## CL 18:2_20:3_18:2_20:3

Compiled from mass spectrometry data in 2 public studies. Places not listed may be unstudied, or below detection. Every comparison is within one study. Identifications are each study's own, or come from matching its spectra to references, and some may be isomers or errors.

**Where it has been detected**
whole body (Haemonchus contortus): 1 study
liver (Mus musculus): 1 study

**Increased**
hepatocyte-specific Fitm2 knockout vs floxed control, in liver of chow-fed mice: 1.6x (n=5)